== Mus musculus Hdhd3, Haloacid dehalogenase-like hydrolase domain-containing protein 3 ==

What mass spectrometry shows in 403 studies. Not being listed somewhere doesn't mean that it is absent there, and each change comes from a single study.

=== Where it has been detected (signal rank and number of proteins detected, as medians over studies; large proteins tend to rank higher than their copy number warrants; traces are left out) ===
- small intestine epithelium  rank 630 of 4200 (2 studies, 410 to 850)
- hepatoma cells  rank 1200 of 8600 (1 study)
- intestinal epithelial cells  rank 1200 of 7300 (1 study)
- kidney tubules  rank 1100 of 6100 (2 studies, 890 to 1300)
- liver  rank 980 of 4600 (92 studies, middle half 730 to 1200)
- midbrain  rank 1100 of 5100 (1 study)
- hepatocytes  rank 960 of 3900 (5 studies, 410 to 3300)
- large intestine  rank 1300 of 7300 (1 study)
- C2C12 myotubes  rank 970 of 3800 (3 studies, 840 to 1700)
- quadriceps muscle  rank 880 of 3100 (1 study)
- gonadal adipose tissue  rank 1300 of 6400 (1 study)
- jejunum  rank 1300 of 5400 (3 studies, 860 to 1500)
- proximal colon  rank 1400 of 5900 (1 study)
- cortex  rank 1500 of 6700 (1 study)
- ileum  rank 1100 of 3800 (2 studies)
- primary hepatocytes  rank 1300 of 4900 (2 studies, 810 to 1700)
- intestine  rank 1400 of 6000 (4 studies, 1300 to 1800)
- intestinal organoids  rank 1300 of 4600 (3 studies, 1200 to 1700)
- Y1 cells  rank 1100 of 3400 (1 study)
- adipose tissue  rank 1500 of 6500 (1 study)
- distal colon  rank 1600 of 6000 (1 study)
- kidney glomerulus  rank 1900 of 8800 (1 study)
- ventral tegmental area  rank 890 of 1700 (1 study)
- brown adipose tissue  rank 1500 of 4500 (10 studies, middle half 1200 to 1800)
- heart infarct border zone  rank 1200 of 2900 (1 study)
- kidney  rank 1600 of 5100 (26 studies, middle half 1200 to 1900)
- cecum  rank 1600 of 4200 (1 study)
- nucleus accumbens  rank 1800 of 5400 (1 study)
- type II pneumocytes  rank 980 of 1600 (1 study)
- hypothalamus  rank 2000 of 6200 (6 studies, 990 to 2800)
- kidney cortex  rank 1100 of 1700 (1 study)
- gastric epithelial cells  rank 1700 of 4400 (1 study)
- epididymal white adipose tissue  rank 2000 of 5500 (4 studies, 1200 to 2800)
- bEnd.3 cells  rank 1900 of 5300 (2 studies, 1900 to 2000)
- cerebellum  rank 2100 of 6300 (6 studies, 1800 to 3700)
- soleus muscle  rank 1900 of 4800 (3 studies, 1700 to 3000)
- small intestine  rank 2100 of 6000 (2 studies, 1500 to 2700)
- alveolar type 2 cells  rank 1700 of 3700 (1 study)
- C2C12 cells  rank 2300 of 7200 (1 study)
- skeletal muscle fibers  rank 1200 of 1800 (1 study)
- glomerulus  rank 2200 of 6300 (3 studies, 1900 to 3400)
- brain endothelial cells  rank 1900 of 4900 (4 studies, 1400 to 2400)
- sperm  rank 1800 of 4200 (3 studies, 910 to 1900)
- hippocampus  rank 2000 of 5000 (26 studies, middle half 1600 to 2600)
- Purkinje cells  rank 1500 of 2600 (1 study)
- granulosa cells  rank 1600 of 3200 (1 study)
- pancreas  rank 2400 of 7000 (3 studies, 1500 to 3100)
- medial prefrontal cortex  rank 1400 of 2400 (1 study)
- spinal cord stem cell cultures  rank 2100 of 4900 (1 study)
- cerebral cortex  rank 2400 of 6800 (7 studies, 1700 to 4100)
- reprogrammed hepatocytes  rank 1900 of 3800 (1 study)
- colon epithelial cells  rank 2300 of 5800 (4 studies, 1300 to 3400)
- heart left ventricle  rank 1700 of 3200 (2 studies, 1300 to 2100)
- heart  rank 2100 of 4500 (18 studies, middle half 2000 to 2700)
- colon epithelium (Mus musculus with Citrobacter rodentium)  rank 2500 of 6300 (1 study)
- brain  rank 2400 of 5900 (29 studies, middle half 1700 to 3000)
- CD4+ T cells  rank 2600 of 6900 (2 studies, 1600 to 3700)
- stomach  rank 2800 of 7700 (3 studies, 1600 to 3700)
- KP-1 cells  rank 1900 of 3600 (1 study)
- colon  rank 2100 of 4400 (8 studies, middle half 2000 to 2900)
- colon (Mus musculus with Citrobacter rodentium)  rank 2200 of 4700 (1 study)
- thalamus  rank 3100 of 8800 (1 study)
- cardiomyocytes  rank 2100 of 3900 (2 studies, 1200 to 2900)
- cerebral microvessels  rank 1600 of 2300 (1 study)
- testis  rank 2400 of 5200 (7 studies, 440 to 5500)
- striatum  rank 2600 of 6100 (6 studies, 1000 to 4800)
- mIMCD3 cells  rank 2500 of 5400 (1 study)
- Paneth cells  rank 2300 of 4600 (1 study)
- neuroblastoma tumor  rank 3200 of 8200 (2 studies, 2800 to 3600)
- skeletal muscle  rank 3100 of 7500 (2 studies, 2900 to 3300)
- retina  rank 2800 of 6100 (5 studies, 1800 to 4200)
- AML12 cells  rank 2800 of 5800 (2 studies, 2700 to 2900)
- back skin  rank 2200 of 3600 (1 study)
- Hepa 1-6 cells  rank 2900 of 6100 (2 studies, 1400 to 4300)
- lung  rank 2800 of 6000 (16 studies, middle half 2200 to 3700)
- MEF cells  rank 2600 of 5100 (1 study)
- right ventricle  rank 2600 of 4900 (2 studies, 2500 to 2600)
- lung fibroblasts  rank 3100 of 7100 (1 study)
- aorta  rank 2500 of 4400 (3 studies, 1500 to 3200)
- Paneth cells (Mus musculus with Salmonella enterica)  rank 2500 of 4600 (1 study)
- left ventricle  rank 2600 of 4900 (3 studies, 2300 to 3000)
- ovary  rank 3400 of 7900 (1 study)
- pancreatic islets  rank 3200 of 7200 (4 studies, 2400 to 3800)
- astrocytes  rank 3100 of 6800 (2 studies, 1600 to 4700)
- corpus callosum  rank 2700 of 5100 (2 studies, 2400 to 3000)
- lung neutrophils  rank 2300 of 3800 (1 study)
- mesangial cells  rank 2200 of 3500 (1 study)
- left atrium  rank 2800 of 5300 (2 studies, 2300 to 3300)
- diaphragm  rank 3000 of 6100 (1 study)
- right atrium  rank 2900 of 5500 (2 studies, 2400 to 3400)
- Neuro-2a cells  rank 3300 of 7200 (2 studies, 2900 to 3700)
- KPK cells  rank 2400 of 3700 (1 study)
- spinal cord  rank 2400 of 3500 (3 studies, 2100 to 2500)
- olfactory bulb  rank 2800 of 4800 (2 studies, 1900 to 3800)
- kidney medullary cells  rank 2700 of 4200 (1 study)
- prefrontal cortex  rank 3100 of 5600 (4 studies, 2800 to 3500)
- cultured hippocampal neurons  rank 2800 of 4400 (1 study)
- thoracic aorta  rank 3700 of 7900 (1 study)
- LM3 cells  rank 3200 of 5800 (1 study)
- T cells  rank 2700 of 4000 (1 study)
- NIH-3T3 cells  rank 3000 of 4900 (3 studies, 2600 to 4700)
- iKras PDAC cells  rank 3100 of 5100 (1 study)
- sublingual gland  rank 2700 of 3900 (1 study)
- fibroblasts  rank 3500 of 6400 (2 studies, 2700 to 4400)
- subcutaneous adipose tissue  rank 4100 of 8700 (1 study)
- GT1-7 cells  rank 2900 of 4200 (1 study)
- subcutaneous white adipose tissue  rank 3500 of 6100 (3 studies, 1200 to 3700)
- cortical cultures  rank 2900 of 4200 (1 study)
- gonadal white adipocytes  rank 4000 of 7600 (1 study)
- visceral adipose tissue  rank 4400 of 8700 (1 study)
- neural stem cells  rank 3800 of 6500 (2 studies, 2000 to 5600)
- podocytes  rank 4200 of 7400 (1 study)
- microglia  rank 4300 of 8000 (2 studies, 4300 to 4400)
- sciatic nerve  rank 4100 of 7000 (3 studies, 3900 to 4600)
- spleen  rank 4300 of 7600 (2 studies, 3900 to 4600)
- BV-2 cells  rank 4400 of 8100 (1 study)
- hematopoietic progenitor cells  rank 4100 of 6600 (1 study)
- primary neurons  rank 4800 of 9200 (1 study)
- hippocampal neurons  rank 4300 of 7300 (2 studies, 4000 to 4600)
- MH22a cells  rank 4000 of 6300 (1 study)
- bone marrow-derived macrophages  rank 4500 of 7800 (1 study)
- ML-1 cells  rank 4300 of 7100 (1 study)
- forebrain  rank 4500 of 7600 (1 study)
- Ba/F3 cells  rank 4000 of 5700 (1 study)
- primary myoblasts  rank 4100 of 6000 (1 study)
- embryonic fibroblasts  rank 4300 of 6800 (8 studies, middle half 3000 to 4600)
- CD8+ T cells  rank 4500 of 7400 (2 studies, 4400 to 4700)
- dorsal root ganglion  rank 4700 of 7900 (3 studies, 3500 to 4700)
- embryo head  rank 4600 of 7400 (1 study)
- paw skin  rank 4400 of 6900 (2 studies, 4200 to 4700)
- cortical neurons  rank 5000 of 8600 (1 study)
- glomeruli  rank 5400 of 9700 (1 study)
- thymus  rank 4900 of 8000 (1 study)
- somites  rank 4800 of 7500 (1 study)
- anterior presomitic mesoderm  rank 5000 of 7500 (1 study)
- hippocampal graft (Homo sapiens with Mus musculus)  rank 5200 of 7600 (1 study)
- MIN6 cells  rank 5800 of 8300 (1 study)

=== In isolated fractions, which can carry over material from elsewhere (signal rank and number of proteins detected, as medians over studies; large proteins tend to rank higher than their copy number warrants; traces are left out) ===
- brown adipocytes, mitochondria  rank 240 of 3200 (1 study)
- brain and spinal cord, myelin  rank 430 of 4400 (1 study)
- primary hepatocytes, culture medium  rank 380 of 2900 (1 study)
- small intestinal epithelial cells, membranes  rank 660 of 6400 (1 study)
- brain, mitochondria  rank 380 of 1900 (1 study)
- retina photoreceptor segments, photoreceptor segments  rank 510 of 3000 (1 study)
- liver, mitochondria  rank 380 of 1600 (7 studies, 160 to 730)
- liver, cytoplasm  rank 880 of 6600 (1 study)
- brown adipose tissue, mitochondria  rank 660 of 2500 (2 studies, 210 to 1100)
- inferior colliculus, synaptosome-enriched P2 fraction  rank 1200 of 4700 (1 study)
- hippocampus, synaptosomes  rank 1400 of 6600 (2 studies, 1100 to 1800)
- liver, nuclear extract  rank 1500 of 6500 (1 study)
- cerebral cortex, synaptosomes  rank 1900 of 8100 (1 study)
- kidney, nuclear extract  rank 1800 of 7200 (1 study)
- brain microvessels, microvascular fragments  rank 2500 of 9100 (1 study)

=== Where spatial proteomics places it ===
- mitochondrion  liver

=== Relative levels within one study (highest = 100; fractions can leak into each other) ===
- liver mitochondria 100, kidney mitochondria 36, brown adipose tissue mitochondria 26, heart mitochondria 9
- kidney 100, lung 29
- liver 100, kidney 47, brain 44
- liver 100, kidney 49, gonadal adipose tissue 34, subcutaneous white adipose tissue 33, down to bone marrow 6
- dorsal spinal cord 100, sciatic nerve 48, paw skin 42, dorsal root ganglion 37
- fractions of 4T1 cells: motile vesicles 100, blebbisomes 93, 2800 g pellet 62, large extracellular vesicles 24, down to small extracellular vesicles 13

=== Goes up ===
- activated vs naive, in primary B cells from mouse lymph nodes: 1.8x (n=3)
- quizartinib (24 h) vs untreated, in mouse Ba/F3 cells expressing FLT3-ITD with the insertion in the juxtamembrane domain: 1.5x (n=4)
- GATA-2 -77 enhancer mutant vs wild type, in FACS-sorted blood progenitor cells from mice: 2.8x (n=3)
- 4 weeks vs 1 week of age, in brain of C57BL/6J mice: 2.6x (n=9)
- CYLD-deficient vs wild-type, day 3 of reprogramming, in mouse embryonic fibroblasts and early iPSC colonies during reprogramming with Yamanaka factors: 2.9x (n=3)
- CYLD-deficient vs wild-type, day 4 of reprogramming, in mouse embryonic fibroblasts and early iPSC colonies during reprogramming with Yamanaka factors: 2.2x (n=3)
- Ctu1 knockout vs control, both with 50 nM rapamycin, in mouse EPP2 pancreatic cancer cells with doxycycline-induced Cas9: 2.1x (n=5)
- Ssbp1 knockout vs control, in ultrapure mitochondria isolated from hearts of 17-week-old mice: 1.8x (n=5)
- Tfam knockout vs control, in Percoll-purified mitochondria from hearts of mice: 1.8x (n=2)
- Mterf4 knockout vs control, in Percoll-purified mitochondria from hearts of mice: 1.6x (n=4)
- Lrpprc knockout vs control, in Percoll-purified mitochondria from hearts of mice: 1.5x (n=3)
- Twnk knockout vs control, in Percoll-purified mitochondria from hearts of mice: 1.5x (n=3)
- differentiated enterocyte-like state (Wnt inhibition with IWP-2) vs crypt-like state (Wnt stimulation with CHIR99021), in mini-gut organoids grown from mouse Lgr5+ intestinal stem cells in Matrigel: 4.4x (n=3)
- differentiated (Wnt inhibition, IWP-2) vs crypt-like (Wnt stimulation, CHIR99021), in mini-gut organoids grown in Matrigel from mouse Lgr5+ intestinal stem cells: 4.4x (n=3)
- 4 weeks vs 1 week of age, in kidney of C57BL/6J mice: 2.1x (n=10)
- postnatal day 30 vs postnatal day 1, wild type, in whole lenses of postnatal day 30 C57BL/6J mice vs whole lenses of postnatal day 1 C57BL/6J mice: 2x (n=3)
- NPLC0393 vs no NPLC0393, both with CCl4, in liver of male C57BL/6 mice: 1.6x (n=3)
- IMT vs vehicle, both on a high-fat diet, in liver tissue of adult male C57BL/6N mice on a high-fat diet: 1.5x (n=3)
- 4 weeks vs 1 week of age, in liver of C57BL/6J mice: 2.9x (n=10)
- p62 T352A knock-in vs p62 wild type, both with hepatocyte Atg7 knockout, in cytoplasmic fraction of livers from 3-month-old C57BL/6 mice: 1.6x
- Neisseria OMVs (50 µg/mL, 24 h) vs PBS, in mouse macrophages in culture: 2.2x (n=3)
- 24 h 2D culture of primary hepatocytes vs whole liver, in primary hepatocytes isolated from liver of adult male C57BL/6NTac mice and 2D-cultured vs liver of adult male C57BL/6NTac mice: 2x (n=8)
- cold (5 °C) vs thermoneutral (30 °C), 3 weeks, in subcutaneous white adipose tissue of male C57BL/6J mice: 2.4x (n=5)

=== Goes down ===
- Lactobacillus reuteri lysate vs untreated, day 8 of differentiation, in 3T3-L1 adipocytes differentiated in culture: 3x (n=4)
- Citrobacter rodentium infection (14 days) vs uninfected, in epithelial Dhps-deleted mice, in isolated colonic epithelial cells of mice: 2x (n=3)
- wild-type C. rodentium-attached cells (6 dpi) vs uninfected, in EpCAM+ colonic epithelial cells sorted from distal colon of C57BL/6 mice: 1.4x (n=3)
- Usp30 knockout vs wild type, IL-2 maintained, in in vitro activated cytotoxic T lymphocytes from mouse, maintained in IL-2: 2.3x (n=4)
- Usp30 knockout vs wild type, both restimulated with anti-CD3 for 4.5 h, in in vitro activated cytotoxic T lymphocytes from mouse, maintained in IL-2: 2.4x (n=4)
- Usp30 knockout vs wild type, both restimulated with anti-CD3 for 4.5 h plus cycloheximide, in in vitro activated cytotoxic T lymphocytes from mouse, maintained in IL-2: 4.2x (n=4)
- medium from Atg7 knockout adipocytes vs medium from wild type adipocytes, both on high-fat diet, in medium conditioned for 24 h by gonadal white adipose tissue adipocytes from high-fat-diet-fed mice: 1.8x (n=4)
- wild-type Citrobacter rodentium infection vs uninfected, in intestinal epithelial cells isolated from the colon of mice: 1.3x (n=2)
- unilateral ureteral obstruction vs sham operation, in kidney of adult mice: 21x (n=5)
- DEN-induced tumor vs nontumor tissue of DEN-treated mice, in mitochondria isolated from liver of adult C3H/HeJ mice: 1.7x (n=9)
- CCl4 vs olive oil control, in liver of male C57BL/6 mice: 1.6x (n=3)
- hepatocyte Tsc1 knockout vs wild type, in livers of adult female mice after 24 h fasting: 1.4x (n=4)
- hepatocyte Tsc1 knockout with RagA GTP vs wild type, in livers of adult female mice after 24 h fasting: 1.4x (n=4)
- advanced NASH (fibrotic) vs normal, in liver of mice: 2.3x (n=8)
- high-fat diet vs regular chow diet, 3 months, in liver of Ldlr-deficient mice: 1.7x (n=6)
- high-fat diet vs regular chow diet, 6 months, in liver of Ldlr-deficient mice: 1.6x (n=6)
- hepatocyte-specific Atg7 knockout vs control, in cytoplasmic fraction of livers from 3-month-old C57BL/6 mice: 2.1x
- hepatocyte Atg7 knockout with p62 S351A vs control, in cytoplasmic fraction of livers from 3-month-old C57BL/6 mice: 1.6x
- IL-4 vs untreated, in cultured primary mouse mast cells: 1.5x (n=4)
- 8F mini-oocytes (day 21) vs in vivo fully grown oocytes, in oocyte-like cells (mini-oocytes) induced in culture from mouse embryonic stem cells vs fully grown oocytes collected from ovaries of mice: 1.6x (n=3)
- imiquimod with vehicle gel vs vehicle gel only, in back skin of adult mice: 1.5x (n=6)
- glutamatergic neuron-specific Fbxo7 knockout vs wild type, in synaptic membrane fraction from striatum of mice: 3.6x (n=3)

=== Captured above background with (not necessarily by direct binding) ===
- TH-Cre;Rosa26-TurboID biotinylated-protein pull-down vs wild-type without TurboID, in streptavidin pull-downs from brainstem of adult mice: quantified only in TurboID mice (n=3)
- PROX1 pull-down vs IgG control, in chromatin immunoprecipitates from formaldehyde-crosslinked liver of C57BL/6N mice: quantified only in PROX1 (n=4)

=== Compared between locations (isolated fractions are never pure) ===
- MoVes vs small EVs, in extracellular vesicles from mouse 4T1 breast cancer cells: 8.7x higher (n=3)
- MoVes vs large EVs, in extracellular vesicles from mouse 4T1 breast cancer cells: 3.6x higher (n=3)
- dorsal spinal cord vs dorsal root ganglia, in Mus musculus: 2.7x higher (n=6)
- heart vs brown adipose tissue, in Mus musculus mitochondria: 2.6x lower (n=5)
- kidney vs liver, in Mus musculus mitochondria: 2.7x lower (n=5)
- kidney vs liver, ZT10, in Mus musculus nuclear extract: 1.9x lower (n=3)
- left atrium vs left ventricle, in heart tissue of mice: 1.5x lower (n=3)
- Lgr5-high cells vs Lgr5-low cells, in Mus musculus: 1.7x lower (n=12)
- liver vs heart, in Mus musculus mitochondria: 11x higher (n=5)
- liver vs brain, in Mus musculus: 2.2x higher (n=2)
- lung vs kidney, in Mus musculus: 3.7x lower (n=3)
- lung vs liver, ZT7, in Mus musculus nuclear extract: 2.8x lower (n=3)
- lung vs liver, ZT10, in Mus musculus nuclear extract: 6x lower (n=3)
- mesangial cells vs endothelial cells, in Mus musculus: 2.9x higher (n=5)
- outer nuclear layer vs photoreceptor segments, in control mice, in Mus musculus: 4.1x lower (n=6)
- right atrium vs right ventricle, in heart tissue of mice: 1.7x lower (n=3)
- epithelial cell-enriched fraction vs whole jejunum tissue, in Mus musculus: 2x higher (n=9)